XP_020927548.1 (saposin-B-Val isoform X5) in Sus scrofa

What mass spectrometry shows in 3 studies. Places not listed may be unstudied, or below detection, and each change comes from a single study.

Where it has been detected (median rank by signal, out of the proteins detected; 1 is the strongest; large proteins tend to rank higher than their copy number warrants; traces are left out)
• muscle satellite cells  #220 of 2700 (1 study)
• skeletal muscle  #720 of 1800 (2 studies, 660 to 790)
• skeletal muscle (thigh)  #740 of 1700 (1 study)
• skeletal muscle (upper arm)  #750 of 1600 (1 study)

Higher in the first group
• skeletal muscle of domestic pigs | DMD exon 52 deletion vs wild type, younger than 1 week | 3.1x (n=4)